Plasmodium falciparum Malate:quinone oxidoreductase (PF3D7_0616800)

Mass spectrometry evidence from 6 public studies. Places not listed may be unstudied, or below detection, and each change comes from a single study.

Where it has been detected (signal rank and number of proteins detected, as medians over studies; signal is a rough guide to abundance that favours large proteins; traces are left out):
gametocytes — no. 440 of 4300 (1 study)
stage V gametocytes — no. 340 of 2300 (1 study)
cultured cells — no. 510 of 3800 (2 studies, 290 to 730)
asexual blood stage (Plasmodium falciparum with Homo sapiens) — no. 810 of 5900 (1 study)
cultured cells (Plasmodium falciparum with Homo sapiens) — no. 1300 of 2500 (1 study)

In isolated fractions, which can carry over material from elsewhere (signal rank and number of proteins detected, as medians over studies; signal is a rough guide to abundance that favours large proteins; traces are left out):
gametocytes, 45-60% sucrose fraction — no. 140 of 1700 (1 study)
gametocytes, 35-45% sucrose fraction — no. 160 of 1700 (1 study)
gametocytes, 25-35% sucrose fraction — no. 240 of 1600 (1 study)